== Pseudomonas putida fadB1x Enoyl-CoA hydratase/isomerase FadB1x [Q88KS2] ==

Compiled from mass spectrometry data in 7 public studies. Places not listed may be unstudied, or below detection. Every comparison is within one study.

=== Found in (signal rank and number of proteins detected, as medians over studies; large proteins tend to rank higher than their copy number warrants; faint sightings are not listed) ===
• cultured cells  no. 450 of 1800 (7 studies, 360 to 640)

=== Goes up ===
• Pseudomonas putida KT2440 wild-type strain cultures; acetate vs glucose as carbon source: 1.8-fold (n=3)
• Pseudomonas putida KT2440 wild-type cells carrying plasmid pTE518; 2 g/L isoprenol vs glucose: 1.6-fold (n=2)

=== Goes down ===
• genome-reduced Pseudomonas putida KT2440 SEM1.4 cells grown on acetate minimal medium; acetate-evolved clone vs parental strain, both grown in 100 mM acetate: 1.9-fold (n=4)
• genome-reduced Pseudomonas putida KT2440 SEM1.4 cells grown on acetate minimal medium; gacA E197K and fabB L77P double mutant vs parental strain, both grown in 100 mM acetate: 1.6-fold (n=4)